Title: arc2 (Actin-related protein 2/3 complex subunit 2), Schizosaccharomyces pombe

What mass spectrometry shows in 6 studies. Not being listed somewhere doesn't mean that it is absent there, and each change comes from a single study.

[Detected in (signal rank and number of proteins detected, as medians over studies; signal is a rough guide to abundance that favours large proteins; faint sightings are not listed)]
  cultured cells; no. 670 of 2400 (4 studies, 520 to 940)

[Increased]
  Schizosaccharomyces pombe whole-cell lysates | phosphate-free medium for 8 h vs before starvation | 1.5x
  Schizosaccharomyces pombe whole-cell lysates | phosphate-free medium for 12 h vs before starvation | 1.8x
  Schizosaccharomyces pombe whole-cell lysates | phosphate-free medium for 24 h vs before starvation | 2.3x
  culture medium of Schizosaccharomyces pombe cells grown in defined synthetic medium for 12 h | phosphate starvation for 12 h vs phosphate-replete medium | 3.4x (n=3)